# SPPL3 (Signal peptide peptidase-like 3), Homo sapiens [Q8TCT6]

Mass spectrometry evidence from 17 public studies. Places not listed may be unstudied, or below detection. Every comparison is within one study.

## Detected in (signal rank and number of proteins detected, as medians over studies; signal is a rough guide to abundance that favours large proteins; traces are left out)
• iPSC-derived cardiac cells: #2900 of 6800 (1 study)

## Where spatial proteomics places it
• plasma membrane (UniProt gives endoplasmic reticulum and Golgi): U2OS cells

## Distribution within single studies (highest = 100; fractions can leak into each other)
• fractions of MDA-MB-231 cells: large extracellular vesicles 100, motile vesicles 18, small extracellular vesicles 16, blebbisomes 11

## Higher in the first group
• ITM2B knockdown vs control, in migrasomes purified from human 786-O renal carcinoma cells: 1.5× (n=3)
• Torin plus ATR inhibitor vs Torin alone, in cultured human cells (FamB set): 1.4× (n=4)
• Torin2 (24 h) vs DMSO, in human HMC3 microglial cells: 1.9× (n=3)
• 10 mM FAC vs untreated, in human Huh7 hepatoma cells: 1.6× (n=4)
• day 1 vs day 0 of neuronal differentiation, in H9 human embryonic stem cells differentiating into induced neurons by NGN2 induction: 1.5× (n=2)
• day 2 vs day 0 of neuronal differentiation, in H9 human embryonic stem cells differentiating into induced neurons by NGN2 induction: 1.5× (n=2)
• day 4 vs day 0 of neuronal differentiation, in H9 human embryonic stem cells differentiating into induced neurons by NGN2 induction: 1.4× (n=2)
• day 3 of neuronal differentiation vs undifferentiated iPSCs, in human KOLF2.1J iPSCs differentiated into neurons in culture: 1.8× (n=5)
• day 7 of neuronal differentiation vs undifferentiated iPSCs, in human KOLF2.1J iPSCs differentiated into neurons in culture: 1.9× (n=5)
• day 7 of differentiation vs day 0 iPSCs, in human Ff-I01 iPSCs differentiated into hepatocyte-like cells in 2D culture: 1.7× (n=3)
• day 9 of differentiation vs day 0 iPSCs, in human Ff-I01 iPSCs differentiated into hepatocyte-like cells in 2D culture: 1.8× (n=3)
• day 11 of differentiation vs day 0 iPSCs, in human Ff-I01 iPSCs differentiated into hepatocyte-like cells in 2D culture: 2.1× (n=3)
• day 13 of differentiation vs day 0 iPSCs, in human Ff-I01 iPSCs differentiated into hepatocyte-like cells in 2D culture: 2.3× (n=3)
• MYLIP knockdown vs non-targeting control, in lysosomes isolated by Lyso-IP from human K562 CRISPRi cells (total lysosomal extract): 1.6× (n=3)
• ATP6V1E1 knockdown vs non-targeting control, in lysosomes isolated by Lyso-IP from human K562 CRISPRi cells (total lysosomal extract): 2.8× (n=3)
• DOT1L inhibitor plus EZH2 inhibitor vs DMSO, in human OCI-Ly18 diffuse large B cell lymphoma cells: 1.9× (n=4)
• EZH2 inhibitor vs DMSO, in human SU-DHL-6 diffuse large B cell lymphoma cells: 1.6× (n=4)
• DOT1L inhibitor plus EZH2 inhibitor vs DMSO, in human SU-DHL-6 diffuse large B cell lymphoma cells: 1.5× (n=4)

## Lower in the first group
• auxin-induced UPF1 depletion (18 h) vs DMSO, in human HCT116 cells with auxin-inducible degron-tagged UPF1: 1.6× (n=5)
• auxin-induced UPF1 depletion (24 h) vs DMSO, in human HCT116 cells with auxin-inducible degron-tagged UPF1: 1.6× (n=4)
• narciclasine (24 h) vs DMSO, in human HMC3 microglial cells: quantified only in DMSO control (n=3)
• doxycycline-induced CDS2 knockout vs DMSO vehicle, in human MP41 uveal melanoma cells expressing Cas9 with a doxycycline-inducible CDS2 sgRNA: 1.5× (n=3)
• doxycycline-induced CDS2 knockout vs DMSO vehicle, in human OMM2.5 uveal melanoma cells expressing Cas9 with a doxycycline-inducible CDS2 sgRNA: 2.1× (n=3)
• compound T (48 h) vs DMSO, in human PC3 cells: quantified only in PC3 DMSO (n=3)

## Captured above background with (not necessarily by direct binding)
• wild-type envelope pull-down vs control pull-down, in anti-FLAG pull-downs from human HaCaT keratinocytes expressing FLAG-tagged dengue virus envelope protein: quantified only in HaCaT WT E (n=3)
• E273T envelope pull-down vs control pull-down, in anti-FLAG pull-downs from human HaCaT keratinocytes expressing FLAG-tagged dengue virus envelope protein: quantified only in HaCaT E273T (n=3)
• wild-type envelope pull-down vs control pull-down, in anti-FLAG pull-downs from human Huh7 cells expressing FLAG-tagged dengue virus envelope protein: quantified only in Huh7 WT E (n=3)
• E273T envelope pull-down vs control pull-down, in anti-FLAG pull-downs from human Huh7 cells expressing FLAG-tagged dengue virus envelope protein: quantified only in Huh7 E273T (n=3)

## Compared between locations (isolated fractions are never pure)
• late vs early endosomes, infected without amphotericin B, in Homo sapiens A549 cells: 1.7× lower (n=3)